PA5234 (Probable oxidoreductase), Pseudomonas aeruginosa [Q9HTV6]

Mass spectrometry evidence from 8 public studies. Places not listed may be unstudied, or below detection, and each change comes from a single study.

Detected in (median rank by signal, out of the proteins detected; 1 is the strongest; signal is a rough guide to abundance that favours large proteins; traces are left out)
* cultured cells (Pseudomonas aeruginosa with Pseudomonas phage WCHPA-P1)	rank 780 of 3400 (1 study)
* cultured cells	rank 1200 of 3500 (6 studies, 920 to 1800)
* cultured cells (Pseudomonas aeruginosa with Pseudomonas phage phiKZ)	rank 1600 of 3000 (2 studies, 1300 to 1900)